## Arabidopsis thaliana At3g62330 Zinc knuckle (CCHC-type) family protein

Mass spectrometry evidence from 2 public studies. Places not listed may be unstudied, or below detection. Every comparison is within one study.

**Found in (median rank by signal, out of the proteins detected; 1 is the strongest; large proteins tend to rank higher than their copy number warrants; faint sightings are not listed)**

seedling [no. 3400 of 5800 (1 study)]

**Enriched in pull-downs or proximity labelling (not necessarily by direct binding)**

streptavidin pull-downs from 10-day-old Arabidopsis thaliana seedlings; ACINUS-TurboID vs TurboID-YFP control: 3.2× (n=3)
streptavidin pull-downs from 10-day-old Arabidopsis thaliana seedlings; PININ-TurboID vs TurboID-YFP control: 14× (n=3)